Title: Peptidase S1 domain-containing protein (Dmel\CG8738) in Drosophila melanogaster

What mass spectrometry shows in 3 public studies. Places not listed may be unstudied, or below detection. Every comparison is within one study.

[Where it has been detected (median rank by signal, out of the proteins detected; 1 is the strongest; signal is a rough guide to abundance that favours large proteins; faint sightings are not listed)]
prepupa | #3700 of 6900 (1 study)
larva | #3200 of 5000 (1 study)

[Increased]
P. entomophila infection (16 h) vs uninfected — dissected guts of adult female Drosophila melanogaster — 1.8× (n=5)

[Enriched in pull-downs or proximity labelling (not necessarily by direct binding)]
Golgi Mgat2-TurboID vs cytosolic V5-TurboID — biotinylated proteins pulled down from larval hemolymph of Drosophila melanogaster expressing a biotin ligase in the fat body — quantified only in Golgi Mgat2-TurboID (n=3)